Chmp6 Charged multivesicular body protein 6 in Mus musculus

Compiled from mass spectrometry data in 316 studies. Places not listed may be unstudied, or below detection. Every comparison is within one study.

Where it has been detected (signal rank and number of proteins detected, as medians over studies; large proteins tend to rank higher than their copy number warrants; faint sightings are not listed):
  Paneth cells  #1000 of 4600 (1 study)
  primary neurons  #1500 of 9200 (1 study)
  spinal cord stem cell cultures  #1400 of 7700 (1 study)
  Paneth cells (Mus musculus with Salmonella enterica)  #1100 of 4600 (1 study)
  Neuro-2a cells  #1600 of 6900 (3 studies, 1500 to 3500)
  hepatoma cells  #1800 of 8600 (1 study)
  circle of Willis  #1300 of 4000 (1 study)
  liver-recruited macrophages  #1500 of 4600 (1 study)
  sciatic nerve  #1800 of 6700 (4 studies, 1200 to 2700)
  peritoneal macrophages  #1800 of 6800 (1 study)
  intestinal epithelial cells  #2100 of 7300 (1 study)
  macrophages  #1800 of 5500 (2 studies, 1700 to 2000)
  gonadal white adipocytes  #2200 of 7600 (1 study)
  cultured microglia  #2100 of 7000 (1 study)
  retina  #1800 of 4800 (7 studies, 1200 to 3100)
  dorsal root ganglion  #2500 of 8800 (2 studies, 2400 to 2600)
  spinal cord macrophages  #2400 of 8400 (1 study)
  superior mesenteric artery  #1300 of 2400 (1 study)
  naive CD4+ T cells  #1700 of 3800 (1 study)
  round spermatids  #2200 of 6100 (2 studies, 1900 to 2500)
  splenic red pulp macrophages  #2300 of 6400 (1 study)
  motor cortex  #1300 of 2100 (1 study)
  intestine  #2600 of 7600 (3 studies, 2600 to 3900)
  soleus muscle  #2200 of 5100 (2 studies, 870 to 3400)
  corpus callosum  #2200 of 5100 (2 studies, 1500 to 2800)
  small intestine epithelium  #2200 of 4900 (1 study)
  frontal cortex  #2300 of 5400 (2 studies, 1900 to 2700)
  Hepa 1-6 cells  #2500 of 6100 (2 studies, 1500 to 3400)
  cortex  #2300 of 5400 (2 studies, 2200 to 2500)
  brain endothelial cells  #2100 of 4300 (3 studies, 930 to 2400)
  dentate gyrus  #2000 of 3800 (2 studies, 1800 to 2100)
  Hoxb8-derived macrophages  #2300 of 5100 (2 studies, 2100 to 2500)
  mast cells  #2700 of 6600 (1 study)
  striatum  #2600 of 6100 (6 studies, 1900 to 3100)
  glomerulus  #2700 of 6300 (3 studies, 1200 to 4500)
  granulosa cells  #1900 of 3200 (1 study)
  hippocampus  #2400 of 4900 (25 studies, middle half 2200 to 2700)
  cortical GFP-negative cells  #1900 of 3200 (1 study)
  skeletal muscle  #2800 of 6500 (3 studies, 2500 to 4400)
  cerebral cortex  #2500 of 5400 (10 studies, middle half 1800 to 2800)
  nucleus accumbens  #2500 of 5400 (1 study)
  heart left ventricle  #2200 of 4200 (1 study)
  Purkinje cells  #1800 of 2600 (1 study)
  brain  #2700 of 5900 (28 studies, middle half 2300 to 3500)
  lung  #2700 of 6000 (14 studies, middle half 2200 to 3200)
  colon  #3300 of 8800 (3 studies, 3100 to 4100)
  microglia  #2900 of 6700 (6 studies, 2400 to 4000)
  pancreatic cancer cells  #3000 of 7100 (1 study)
  bone marrow-derived macrophages  #2900 of 6300 (6 studies, 1900 to 4200)
  cerebellum  #2900 of 6000 (7 studies, 1400 to 3700)
  testis  #3500 of 8400 (3 studies, 3100 to 3700)
  hepatocytes  #2700 of 5300 (2 studies, 1700 to 3800)
  mesangial cells  #2200 of 3500 (1 study)
  cardiac outflow tract  #3000 of 6200 (1 study)
  embryonic cerebral cortex  #3000 of 6200 (2 studies)
  lung tumor  #2700 of 5000 (2 studies, 2600 to 2800)
  calvarial osteoblasts  #2700 of 4800 (1 study)
  lens  #2200 of 3200 (1 study)
  podocytes  #2300 of 3500 (1 study)
  epididymal white adipose tissue  #2900 of 5500 (2 studies, 2800 to 3000)
  glomerular endothelial cells  #2500 of 4000 (1 study)
  thoracic aorta  #3500 of 7900 (1 study)
  AML12 cells  #3000 of 5600 (2 studies, 2200 to 3700)
  bone marrow monocytes  #2500 of 4100 (1 study)
  prefrontal cortex  #3100 of 6200 (3 studies, 3100 to 3500)
  KP-1 cells  #2400 of 3600 (1 study)
  liver sinusoidal endothelial cells  #3200 of 6500 (1 study)
  spleen  #3600 of 8100 (5 studies, 1200 to 4500)
  mIMCD3 cells  #3000 of 5400 (1 study)
  C2C12 myotubes  #3000 of 5300 (2 studies, 1400 to 4600)
  pancreas  #3500 of 7400 (2 studies, 3100 to 4000)
  fibroblasts  #3700 of 7900 (1 study)
  lung neutrophils  #2700 of 4200 (1 study)
  T-cell blasts  #2600 of 4100 (1 study)
  kidney  #3200 of 6200 (14 studies, middle half 2900 to 3900)
  hypothalamus  #3300 of 6300 (5 studies, 1600 to 4300)
  neural retina  #3300 of 6200 (2 studies, 3000 to 3600)
  induced regulatory T cells  #2600 of 3800 (1 study)
  posterior presomitic mesoderm  #3600 of 7400 (1 study)
  preosteoclasts  #3200 of 5600 (1 study)
  ileum  #3300 of 6100 (1 study)
  thalamus  #4000 of 8800 (1 study)
  tenocytes  #3300 of 6200 (1 study)
  hematopoietic progenitor cells  #3500 of 6600 (1 study)
  NIH-3T3 cells  #3600 of 6800 (2 studies, 3500 to 3600)
  proximal colon  #3400 of 5900 (1 study)
  pericytes  #3100 of 5000 (1 study)
  BV-2 cells  #3700 of 7100 (2 studies, 3300 to 4000)
  retinal progenitor cells  #3000 of 4700 (1 study)
  activated CD4+ T cells  #3100 of 4800 (1 study)
  heart  #3100 of 4900 (9 studies, middle half 2600 to 3300)
  colon epithelial cells  #3400 of 5800 (4 studies, 1900 to 4500)
  cortical neurons  #3600 of 6500 (4 studies, 2200 to 3900)
  embryo head  #3800 of 7400 (1 study)
  MIN6 cells  #4100 of 8300 (1 study)
  liver  #3700 of 6500 (16 studies, middle half 3200 to 4100)
  CD4+ T cells  #3800 of 6700 (4 studies, 2200 to 3900)
  brown adipose tissue  #3600 of 6100 (3 studies, 2800 to 4400)
  spermatocytes  #3900 of 7000 (1 study)
  MEF cells  #3300 of 5100 (1 study)
  pancreatic islets  #4300 of 8500 (2 studies, 4000 to 4500)
  immortalized bone marrow-derived macrophages  #3500 of 5600 (2 studies, 2800 to 4100)
  distal colon  #3600 of 6000 (1 study)
  left ventricle  #3300 of 5100 (2 studies, 3000 to 3700)
  paw skin  #3900 of 6900 (2 studies, 3100 to 4800)
  embryonic fibroblasts  #3900 of 6800 (11 studies, middle half 3000 to 4000)
  right ventricle  #3300 of 5000 (2 studies, 3300 to 3400)
  adipose tissue  #3800 of 6500 (1 study)
  left atrium  #3500 of 5500 (1 study)
  MutuDC cells  #3400 of 5200 (1 study)
  somites  #4200 of 7500 (1 study)
  ML-1 cells  #4000 of 7000 (1 study)
  embryonic stem cells  #3600 of 5700 (10 studies, middle half 3200 to 3900)
  anterior presomitic mesoderm  #4200 of 7500 (1 study)
  B cells  #3800 of 6000 (1 study)
  subcutaneous adipose tissue  #4600 of 8700 (1 study)
  visceral adipose tissue  #4600 of 8700 (1 study)
  right atrium  #3600 of 5500 (1 study)
  cancer-associated fibroblasts  #3700 of 5500 (1 study)
  Ba/F3 cells  #3700 of 5700 (1 study)
  kidney tubules  #4000 of 6600 (1 study)
  J774A.1 cells  #3800 of 5900 (1 study)
  C2C12 cells  #4300 of 7200 (1 study)
  pluripotent stem cells  #4300 of 7000 (1 study)
  hippocampal neurons  #4400 of 7300 (2 studies, 4300 to 4400)
  stomach  #4500 of 7700 (3 studies, 3500 to 5100)
  RAW264.7 cells  #4100 of 6200 (1 study)
  CD8+ T cells  #4300 of 6800 (7 studies, 2600 to 4600)
  Th2 cells  #4400 of 7200 (2 studies, 4300 to 4400)
  diaphragm  #4200 of 6100 (1 study)
  primary myoblasts  #4200 of 6000 (1 study)
  spermatogonia  #4600 of 7300 (1 study)
  MH22a cells  #4400 of 6300 (1 study)
  cytotoxic T cells  #4400 of 6600 (1 study)
  colon epithelium (Mus musculus with Citrobacter rodentium)  #4400 of 6300 (1 study)
  neuroblastoma tumor  #5000 of 8200 (2 studies, 3800 to 6300)
  B16-F10 cells  #4800 of 7400 (1 study)
  kidney glomerulus  #5300 of 8800 (1 study)
  lung fibroblasts  #4900 of 7100 (1 study)
  ovary  #5400 of 7900 (1 study)
  activated B cells  #5400 of 7800 (2 studies, 4800 to 5900)
  IMG microglial cells  #5700 of 8300 (1 study)

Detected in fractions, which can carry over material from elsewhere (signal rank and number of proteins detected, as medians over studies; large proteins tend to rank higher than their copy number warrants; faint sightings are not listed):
  E0771 LM2 cells, plasma membrane  #630 of 3300 (1 study)
  T-cell blasts, T-cell immunological synaptosomes  #780 of 3300 (1 study)
  brain microvessels, microvascular fragments  #1300 of 9100 (1 study)
  hepatic stellate cells, membranes  #1000 of 3900 (1 study)
  brain, extracellular vesicles  #1000 of 3700 (1 study)
  bone marrow, membranes  #1700 of 8500 (1 study)
  hippocampus, synaptosomes  #1800 of 8100 (1 study)
  cortical neuron neurites, neurites  #1400 of 4500 (1 study)
  cerebral cortex, synaptosomes  #1800 of 8100 (1 study)
  mesothelial cells, membranes  #1600 of 6000 (1 study)
  small intestinal epithelial cells, membranes  #1900 of 6400 (1 study)
  striatum, synaptosomes  #2300 of 7800 (1 study)

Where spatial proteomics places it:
  plasma membrane (UniProt gives endomembrane system and endosome membrane)  E14TG2a cells

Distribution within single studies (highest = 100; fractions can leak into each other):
  lung 100, kidney 72, spleen 37, thymus 24
  lung 100, brain 88, subcutaneous white adipose tissue 49, stomach 47, down to bone marrow 29
  sciatic nerve 100, dorsal spinal cord 75, dorsal root ganglion 39, paw skin 28
  fractions of 4T1 cells: small extracellular vesicles 100, 2800 g pellet 97, large extracellular vesicles 84, motile vesicles 43, down to blebbisomes 32

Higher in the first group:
  FACS-sorted blood progenitor cells from mice; GATA-2 -77 enhancer mutant vs wild type: 2-fold (n=3)
  mouse embryonic fibroblasts and early iPSC colonies during reprogramming with Yamanaka factors; CYLD-deficient vs wild-type, day 4 of reprogramming: 1.6-fold (n=3)
  46C mouse embryonic stem cells; 2i + LIF medium vs serum + LIF medium: 1.5-fold (n=2)
  hearts of 26-day-old Bud23 fl/fl mice; Bud23 knockout (Mck-Cre) vs Cre-negative littermate control: quantified only in Bud23 knockout (n=3)
  livers of 5-week-old HyD-LIR flox/flox mice; hepatocyte-specific HyD-LIR-Venus expression (Alb-Cre) vs HyD-LIR flox/flox control without Cre: 1.7-fold
  liver of mice; liver-specific Lonp1 knockout vs wild type: 1.5-fold (n=3)
  cytoplasmic fraction of livers from 3-month-old C57BL/6 mice; hepatocyte-specific Atg7 knockout vs control: 2.2-fold
  cytoplasmic fraction of livers from 3-month-old C57BL/6 mice; hepatocyte Atg7 knockout with p62 S351A vs control: 1.9-fold
  right ventricle of mice; Pkp2 conditional knockout vs control: 1.5-fold (n=5)
  sorted male germ cells from mouse testis; zygotene vs leptotene spermatocytes: 1.9-fold (n=3)

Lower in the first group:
  EpCAM+ colonic epithelial cells sorted from distal colon of C57BL/6 mice; wild-type C. rodentium-attached cells (6 dpi) vs uninfected: 1.4-fold (n=3)
  mouse E14Tg2a embryonic stem cells; serum/LIF steady state vs 2iL ground state: 1.5-fold (n=3)
  medium conditioned for 24 h by gonadal white adipose tissue adipocytes from high-fat-diet-fed mice; medium from Atg7 knockout adipocytes vs medium from wild type adipocytes, both on high-fat diet: 2-fold (n=4)
  heart tissue of mice; heterozygous Chchd10 mutant knock-in vs wild type: 1.4-fold (n=4)
  cytoplasmic fraction of livers from 3-month-old C57BL/6 mice; p62 T352A knock-in vs p62 wild type, both with hepatocyte Atg7 knockout: 1.9-fold
  primary hepatocytes isolated from liver of adult male C57BL/6NTac mice and 2D-cultured vs liver of adult male C57BL/6NTac mice; 24 h 2D culture of primary hepatocytes vs whole liver: 2-fold (n=8)
  superior mesenteric artery of 14-week-old mice; smooth muscle-specific LRP1 knockout vs wild type: quantified only in wild type (n=4)

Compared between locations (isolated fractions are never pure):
  extracellular vesicles from mouse 4T1 breast cancer cells; MoVes vs small EVs: 2-fold lower (n=3)
  extracellular vesicles from mouse 4T1 breast cancer cells; MoVes vs large EVs: 2.2-fold lower (n=3)
  Mus musculus; isolated brain endothelial cells vs full brain tissue: 1.9-fold lower (n=4)
  Mus musculus; cerebellum vs frontal cortex: 1.8-fold lower (n=8)
  Mus musculus; dorsal spinal cord vs dorsal root ganglia: 1.9-fold higher (n=6)
  Mus musculus nuclear extract; kidney vs liver, ZT4: 3.7-fold higher (n=3)
  Mus musculus nuclear extract; kidney vs liver, ZT7: 2.1-fold higher (n=3)
  Mus musculus; Lgr5-high cells vs Lgr5-low cells: 1.6-fold lower (n=12)
  Mus musculus nuclear extract; lung vs liver, ZT7: 3.3-fold higher (n=3)
  Mus musculus T-cell blasts; TIS vs parental cell lysate: 15-fold higher (n=3)
  Mus musculus T-cell blasts; exosomes vs parental cell lysate: 2.9-fold higher (n=3)
  Mus musculus T-cell blasts; exosomes vs parental cell lysate: 7.7-fold higher (n=3)